Title: Saccharomyces cerevisiae VPS70, Vacuolar protein sorting-associated protein 70

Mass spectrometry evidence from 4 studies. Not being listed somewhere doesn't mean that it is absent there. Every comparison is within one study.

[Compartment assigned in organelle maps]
endoplasmic reticulum: yeast cells

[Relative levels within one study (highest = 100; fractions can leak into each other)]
fractions of cultured cells: ER membranes, Rtn1 immunoisolation 100, carbonate-washed membranes 19, crude membranes 10, whole 5

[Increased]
tunicamycin (4 h) vs untreated — wild-type Saccharomyces cerevisiae cells grown in SCD medium — quantified only in WT tunicamycin 4 h (n=4)
2 ug/ml tunicamycin (3 h) vs untreated — whole-cell homogenate of Saccharomyces cerevisiae (strain SSY122) cells grown in SCD medium — quantified only in tunicamycin (n=3)

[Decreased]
desiccated and rehydrated soluble fraction vs total lysate — clarified lysate of Saccharomyces cerevisiae BY4742 cells from log-phase culture — quantified only in total lysate (n=3)